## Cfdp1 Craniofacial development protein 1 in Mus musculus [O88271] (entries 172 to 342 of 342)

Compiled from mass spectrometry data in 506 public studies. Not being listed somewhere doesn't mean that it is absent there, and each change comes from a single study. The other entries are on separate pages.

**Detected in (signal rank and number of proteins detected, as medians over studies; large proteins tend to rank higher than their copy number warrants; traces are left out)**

* 3T3-L1 adipocytes; #1800 of 3000 (1 study)
* macrophages; #2500 of 5500 (2 studies, 2300 to 2700)
* lung; #2700 of 6300 (14 studies, middle half 2400 to 3400)
* pancreatic islets; #2900 of 7200 (4 studies, 2200 to 5700)
* olfactory bulb; #2500 of 5200 (2 studies, 2200 to 2700)
* jejunum; #2900 of 6700 (2 studies, 2000 to 3700)
* cortical neurons (Mus musculus with West Nile virus); #2400 of 4800 (1 study)
* activated CD4+ T cells; #2400 of 4600 (2 studies, 2100 to 2600)
* T-cell blasts; #2300 of 4100 (1 study)
* kidney glomerulus; #3300 of 8800 (1 study)
* glomerulus; #2800 of 6100 (3 studies, 2000 to 3000)
* bone marrow-derived dendritic cells; #2000 of 3200 (1 study)
* alveolar type 2 cells; #2200 of 3700 (1 study)
* lung tumor; #2500 of 5000 (2 studies, 1400 to 3700)
* sciatic nerve; #3000 of 7000 (3 studies, 2900 to 3600)
* Th2 cells; #3000 of 7200 (2 studies, 2500 to 3600)
* brown adipose tissue; #2800 of 6000 (3 studies, 2700 to 2900)
* bone marrow monocytes; #2300 of 4100 (1 study)
* alveolar macrophages; #2300 of 4000 (1 study)
* Hoxb8-derived macrophages; #2700 of 5100 (2 studies, 2100 to 3200)
* bone marrow; #3000 of 6200 (3 studies, 1700 to 3500)
* reprogrammed hepatocytes; #2300 of 3800 (1 study)
* pancreas; #3200 of 7400 (2 studies, 2900 to 3600)
* brain; #2900 of 6000 (26 studies, middle half 2300 to 3600)
* cortical cultures (Mus musculus with Human alphaherpesvirus 1); #2400 of 4100 (1 study)
* bone marrow neutrophils; #2300 of 3800 (2 studies, 1900 to 2800)
* C2C12 myotubes; #2800 of 5400 (2 studies, 1900 to 3600)
* hippocampal neurons; #3300 of 7300 (2 studies, 2900 to 3600)
* Y1 cells; #2200 of 3400 (1 study)
* colon epithelial cells; #2900 of 5800 (4 studies, 830 to 4400)
* pericytes; #2700 of 5000 (1 study)
* calvarial osteoblasts; #2700 of 4800 (1 study)
* intestinal crypts; #2500 of 4100 (1 study)
* bone marrow inflammatory monocytes; #3200 of 6700 (1 study)
* epididymal white adipose tissue; #3000 of 6100 (2 studies, 2600 to 3500)
* γδT17 cells; #3000 of 6100 (1 study)
* calvaria; #2700 of 4600 (1 study)
* prefrontal cortex; #3000 of 5600 (4 studies, 2500 to 4000)
* splenic red pulp macrophages; #3200 of 6400 (1 study)
* striatum; #3100 of 6100 (6 studies, 930 to 4500)
* aorta; #2800 of 4800 (1 study)
* visceral adipose tissue; #3200 of 6400 (2 studies, 2800 to 3600)
* liver; #3100 of 5800 (40 studies, middle half 2200 to 3500)
* submandibular gland; #2500 of 3900 (1 study)
* glomeruli; #4100 of 9700 (1 study)
* subcutaneous adipose tissue; #3900 of 8700 (1 study)
* skeletal muscle; #3700 of 7500 (2 studies, 2200 to 5300)
* heart; #3000 of 4800 (9 studies, middle half 2900 to 3100)
* hippocampus; #3400 of 6000 (15 studies, middle half 2700 to 3700)
* left atrium; #3300 of 5500 (1 study)
* cortical astrocytes; #3600 of 6500 (1 study)
* brain endothelial cells; #3600 of 6400 (2 studies, 2900 to 4200)
* N9 microglia; #3600 of 6300 (1 study)
* blood myeloid cells; #3500 of 6000 (1 study)
* thalamus; #4300 of 8800 (1 study)
* small intestine epithelium; #3200 of 4900 (1 study)
* peritoneal exudate cells; #3200 of 4700 (1 study)
* iKras PDAC cells; #3400 of 5100 (1 study)
* astrocytes; #4000 of 6800 (2 studies, 2900 to 5000)
* MIN6 cells; #4400 of 8300 (1 study)
* adipose tissue; #4000 of 6500 (1 study)
* hypothalamus; #4000 of 6300 (5 studies, 1400 to 4400)
* gonadal white adipocytes; #4400 of 7600 (1 study)
* dorsal root ganglion; #4800 of 8800 (2 studies, 4700 to 4800)
* right atrium; #3800 of 5500 (1 study)
* proximal colon; #4000 of 5900 (1 study)
* distal colon; #4100 of 6000 (1 study)
* mammary xenograft tumor (Homo sapiens with Mus musculus); #5100 of 8300 (1 study)
* thoracic aorta; #5500 of 7900 (1 study)

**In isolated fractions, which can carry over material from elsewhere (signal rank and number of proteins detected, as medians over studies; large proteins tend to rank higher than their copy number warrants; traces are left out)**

* embryonic stem cells, chromatin; #300 of 3500 (5 studies, 160 to 910)
* early differentiated embryonic stem cells, chromatin; #450 of 4200 (1 study)
* epiblast stem cells, chromatin; #500 of 4000 (1 study)
* embryonic stem cells, nucleus; #840 of 6700 (1 study)
* stem cells, chromatin; #670 of 4300 (1 study)
* mesothelial cells, cytosol; #700 of 4200 (1 study)
* hepatic stellate cells, cytosol; #630 of 3100 (1 study)
* embryonic stem cells, cytosol; #710 of 3300 (1 study)
* frontal cortex, synaptosomes; #690 of 3000 (1 study)
* retina outer nuclear layer, outer nuclear layer; #750 of 3200 (1 study)
* bone marrow, cytoplasm; #1200 of 7300 (1 study)
* MH-S cells, extracellular vesicles; #1000 of 4300 (1 study)
* C2C12 cells, cytoplasm; #1600 of 6900 (1 study)
* small intestinal epithelial cells, cytosol; #1400 of 4900 (1 study)
* brain microvessels, microvascular fragments; #2600 of 9100 (1 study)

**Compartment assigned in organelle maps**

* endoplasmic reticulum (UniProt gives chromosome and centromere); cortical neurons, primary neurons

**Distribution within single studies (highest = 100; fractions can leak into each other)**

* thymus 100, spleen 67, lung 24
* blastocyst 100, morula 59, 8-cell embryo 38, 4-cell embryo 25, down to late 1-cell embryo 9
* microglia 100, BV-2 cells 62, cultured microglia 20
* liver 100, small intestine 86, kidney 80, large intestine 79, down to skeletal muscle 35
* paw skin 100, sciatic nerve 70, dorsal spinal cord 65, dorsal root ganglion 45
* fractions of neural stem cells: cytosol 100, whole 63, nucleus 16

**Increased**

* primary B cells from mouse lymph nodes; activated vs naive: 2.4-fold (n=3)
* CD19+ B cells sorted from lymph nodes of adult C57BL/6 mice; LPS and IL-4 (24 h) vs naive: 1.6-fold (n=3)
* B cells purified from lymph nodes of adult C57BL/6 mice; anti-CD40 (40 h) vs naive: 1.7-fold (n=3)
* B cells purified from lymph nodes of adult C57BL/6 mice; anti-CD40 + IL-4 (40 h) vs naive: 1.7-fold (n=3)
* B cells purified from lymph nodes of adult C57BL/6 mice; anti-IgM + anti-CD40 (40 h) vs naive: 1.7-fold (n=3)
* B cells purified from lymph nodes of adult C57BL/6 mice; anti-IgM + anti-CD40 + IL-4 (40 h) vs naive: 1.8-fold (n=3)
* B cells purified from lymph nodes of adult C57BL/6 mice; anti-IgM + IL-4 (40 h) vs naive: 1.6-fold (n=3)
* blastocysts from C57BL/6J female x PWK/PhJ male mice, cultured in vitro from 8-cell embryos vs full-grown oocytes of C57BL/6J female mice; blastocyst vs full-grown oocyte: quantified only in Blastocyst (n=2)
* 20,000×g organelle pellet of bone marrow-derived macrophages from mice; Spg11 knockout vs wild type, both after LPS priming and intracellular LPS: 1.6-fold (n=4)
* mouse embryonic fibroblasts and early iPSC colonies during reprogramming with Yamanaka factors; day 3 vs day 0 of reprogramming, wild-type: 2-fold (n=3)
* mouse E14Tg2a embryonic stem cells; epiblast-like stem cells (72 h) vs 2iL ground state: 1.6-fold (n=3)
* mouse E14Tg2a embryonic stem cells; 2iL to serum/LIF for 3 days vs 2iL: 1.8-fold (n=3)
* mouse E14Tg2a embryonic stem cells; 2iL to serum/LIF for 7 days vs 2iL: 1.6-fold (n=3)
* female 1.8 XX mouse embryonic stem cells; Klhl13 and Dusp9 heterozygous deletion vs XX wild type: 1.7-fold (n=6)
* intestinal epithelial cells isolated from the colon of mice; wild-type Citrobacter rodentium infection vs uninfected: 1.6-fold (n=2)
* kidney of adult male C57BL/6 mice; sepsis-associated acute kidney injury vs sepsis without kidney injury, both 24 h after LPS: 1.6-fold (n=6)
* cytoplasmic fraction of livers from 3-month-old C57BL/6 mice; hepatocyte-specific Atg7 knockout vs control: 3.5-fold
* cultured primary mouse mast cells; IgE and IL-33 vs untreated: 1.5-fold (n=4)
* neural stem cells differentiated in culture from mouse E14 embryonic stem cells; Mettl9 knockout vs wild type: 1.7-fold (n=3)
* pancreas of mice; cerulein-induced acute pancreatitis vs sham: 1.5-fold (n=6)
* right ventricle of mice; Pkp2 conditional knockout vs control: 1.6-fold (n=5)

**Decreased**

* brain of C57BL/6J mice; 4 weeks vs 1 week of age: 1.7-fold (n=9)
* EpCAM+ colonic epithelial cells sorted from distal colon of C57BL/6 mice; C. rodentium-attached vs non-attached cells, wild-type infection at 6 dpi: 1.4-fold (n=3)
* EpCAM+ colonic epithelial cells sorted from distal colon of C57BL/6 mice; C. rodentium-attached vs non-attached cells, CRM12 infection at 6 dpi: 1.3-fold (n=3)
* cultured dorsal root ganglion explants of adult wild-type mice; oxaliplatin (25 uM, 48 h) vs vehicle: 1.5-fold (n=4)
* mouse embryonic fibroblasts and early iPSC colonies during reprogramming with Yamanaka factors; CYLD-deficient vs wild-type, day 3 of reprogramming: 2.1-fold (n=3)
* mouse embryonic fibroblasts and early iPSC colonies during reprogramming with Yamanaka factors; CYLD-deficient vs wild-type, day 4 of reprogramming: 1.9-fold (n=3)
* mouse EPP2 pancreatic cancer cells with doxycycline-induced Cas9; Ctu1 knockout vs control, both with 50 nM rapamycin: 2-fold (n=5)
* mouse EPP2 pancreatic cancer cells with doxycycline-induced Cas9; Elp3 knockout vs control, both with 50 nM rapamycin: 2.5-fold (n=5)
* mouse EPP2 pancreatic cancer cells with doxycycline-induced Cas9; 50 nM rapamycin (40 h) vs DMSO in Ctu1 knockout cells: 1.6-fold (n=5)
* mouse EPP2 pancreatic cancer cells with doxycycline-induced Cas9; 50 nM rapamycin (40 h) vs DMSO in Elp3 knockout cells: 2.3-fold (n=5)
* mouse embryonic stem cell-derived gastruloids; 72 h vs 0 h: 1.6-fold (n=3)
* mouse embryonic stem cell-derived gastruloids; 120 h vs 0 h: 1.6-fold (n=3)
* mouse embryonic stem cell-derived gastruloids; 96 h vs 0 h: 1.7-fold (n=3)
* neutrophils differentiated from mouse Hoxb8 cells for 4 days vs mouse Hoxb8 cell-derived progenitors, before differentiation; day 4 neutrophils vs day 0 progenitors, control cells: 2.5-fold (n=3)
* mini-gut organoids grown from mouse Lgr5+ intestinal stem cells in Matrigel; differentiated enterocyte-like state (Wnt inhibition with IWP-2) vs crypt-like state (Wnt stimulation with CHIR99021): 1.8-fold (n=3)
* mini-gut organoids grown in Matrigel from mouse Lgr5+ intestinal stem cells; differentiated (Wnt inhibition, IWP-2) vs crypt-like (Wnt stimulation, CHIR99021): 1.9-fold (n=3)
* kidney of C57BL/6J mice; 4 weeks vs 1 week of age: 1.9-fold (n=10)
* whole lenses of postnatal day 1 C57BL/6J mice vs whole lenses of embryonic day 15.5 C57BL/6J mice; postnatal day 1 vs embryonic day 15.5, wild type: 2.1-fold (n=3)
* mouse lung tumor-derived cells expressing Eml4-Alk variant 1; alectinib vs DMSO: 7-fold (n=4)
* mouse embryonic fibroblast (MEF) cells; osmotic stress (sucrose 450 mosm/L, 24 h) vs control medium, both mock transfected: 2.1-fold (n=5)
* mouse embryonic fibroblast (MEF) cells; osmotic stress (sucrose 450 mosm/L, 24 h) vs control medium, both Bpgm knockdown: 1.9-fold (n=5)
* mouse NIH-3T3 fibroblasts; valinomycin vs vehicle: 2.8-fold (n=3)
* mouse NIH-3T3 fibroblasts; valinomycin with oleic acid vs valinomycin alone: quantified only in Valinomycin (n=3)
* mouse NIH/3T3 fibroblasts; cycloheximide vs control: 2.2-fold (n=4)
* oocytes isolated from mouse ovaries; postnatal day 10 vs day 5: 2-fold (n=6)
* oocytes isolated from mouse ovaries; postnatal day 15 vs day 10: 6.6-fold (n=6)
* primary hepatocytes isolated from liver of adult male C57BL/6NTac mice and 2D-cultured vs liver of adult male C57BL/6NTac mice; 24 h 2D culture of primary hepatocytes vs whole liver: 2.2-fold (n=8)
* small intestinal crypts of young mice; dietary restriction vs ad libitum feeding: 1.8-fold (n=4)

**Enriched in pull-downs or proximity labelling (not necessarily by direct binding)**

* BioID streptavidin pull-downs from cultured mouse cortical neurons; MECP2 BioID pull-down vs luciferase BioID control: 2.9-fold (n=3)
* streptavidin pull-downs of EdU-labelled DNA-bound proteins from murine polyomavirus-infected C57 mouse embryonic fibroblasts; EdU pulse vs DMSO control, harvested immediately: 10-fold (n=5)
* anti-FLAG pull-downs from crosslinked chromatin of mouse embryonic stem cells; Morc3-3xFLAG pull-down vs untagged control pull-down: quantified only in Morc3-FLAG (n=3)
* anti-FLAG pull-downs from crosslinked chromatin of mouse embryonic stem cells; wild-type Morc3-3xFLAG rescue pull-down vs untagged control pull-down: quantified only in Morc3 wt rescue (n=3)
* anti-TET1 ChIP-MS pull-downs from mouse embryonic stem cells grown in serum plus LIF; TET1 pull-down from wild-type cells vs Tet1 knockout cells: 2-fold (n=3)
* ChIP pull-downs of crosslinked chromatin from mouse R1E embryonic stem cells; TRF2 ChIP vs IgG ChIP: 3.1-fold (n=4)
* streptavidin pull-downs from mouse embryonic stem cells; mTurbo-RBM7 (10 min biotin) vs untagged cells (10 min biotin): quantified only in RBM7 10 min (n=3)
* streptavidin pull-downs from mouse gastruloids expressing a p300 proximity-labelling fusion; biotin-labelled p300 proximity pull-down vs no-biotin control: 4.1-fold (n=3)
* RIME antibody pull-downs from mouse Neuro-2a cells; anti-ARGLU1 pull-down vs IgG, both vehicle-treated: quantified only in ARGLU1 vehicle (n=2)
* streptavidin pull-downs of biotinylated proteins from S-phase synchronized mouse NIH3T3 cells; MCM2-TurboID pull-down vs control: 130-fold (n=2)
* streptavidin pull-downs of biotinylated proteins from S-phase synchronized mouse NIH3T3 cells; POLE3-TurboID pull-down vs control: 91-fold (n=2)
* streptavidin pull-downs of biotinylated proteins from S-phase synchronized mouse NIH3T3 cells; POLE4-TurboID pull-down vs control: 36-fold (n=2)

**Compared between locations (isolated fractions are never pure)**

* Mus musculus; kidney vs brain: 1.3-fold higher (n=2)
* Mus musculus; kidney vs brain: 1.3-fold lower (n=2)
* heart tissue of mice; left atrium vs left ventricle: 2-fold higher (n=3)
* Mus musculus; Lgr5-high cells vs Lgr5-low cells: 1.8-fold higher (n=12)
* Mus musculus; liver vs brain: 1.4-fold lower (n=2)
* mouse neural stem cells; nucleus vs whole cell input: 3.9-fold lower (n=4)
* mouse neural stem cells; nucleus vs cytosol: 6.3-fold lower (n=4)
* Mus musculus; outer nuclear layer vs photoreceptor segments, in control mice: 3.9-fold higher (n=6)

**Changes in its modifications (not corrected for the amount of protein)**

* S203 phosphorylation (O88271): mouse 3T3-L1 adipocytes differentiated in culture; insulin (100 nM, 10 min) vs no insulin, in antimycin A-treated cells: 2.3-fold higher (n=4)
* S203 phosphorylation (O88271): mouse 3T3-L1 adipocytes differentiated in culture; chronic insulin vs untreated, both insulin-stimulated: 3-fold lower (n=4)
* S203 phosphorylation (O88271): ULK1/ULK2 double knockout mouse embryonic fibroblasts; HBSS starvation (1 h) vs fed DMEM, in ULK1-re-expressing cells: 1.9-fold lower (n=5)
* S203 phosphorylation (O88271): mouse embryonic stem cells grown in SILAC medium; etoposide (0.5 µM, 4 h) vs untreated: 2.4-fold lower (n=2)
* S203 phosphorylation (O88271): mouse mammary tumour cells with a conditional p38a (Mapk14) allele, SILAC-labelled cultures, phosphopeptide-enriched; p38a deletion (4-hydroxytamoxifen) vs ethanol vehicle: 2-fold higher (n=7)
* S218 phosphorylation (O88271): cultured hippocampal neurons from mouse embryos (DIV21); high KCl (56 mM, 5 min) vs low KCl (5.6 mM, 5 min): 1.9-fold higher (n=4)
* S246 phosphorylation (O88271): mouse NIH3T3 cell clones stably expressing human Erk1; day 3 vs day 1 after plating, Erk1 R84H: 12-fold lower (n=3)
* S246 phosphorylation (O88271): mouse NIH3T3 cell clones stably expressing human Erk1; BVD-523 vs no inhibitor, wild-type Erk1, day 3: 5.9-fold lower (n=3)
* S66 phosphorylation (O88271): mouse 3T3-L1 adipocytes differentiated in culture; insulin (100 nM, 10 min) vs no insulin, in control cells: quantified only in control insulin (n=6)
* S66 phosphorylation (O88271): mouse 3T3-L1 adipocytes differentiated in culture; insulin (100 nM, 10 min) vs no insulin, in MPQ-treated cells: quantified only in MPQ insulin (n=4)
* T236 phosphorylation (O88271): cultured hippocampal neurons from mouse embryos (DIV21); high KCl (56 mM, 5 min) vs low KCl (5.6 mM, 5 min): 2.6-fold higher (n=4)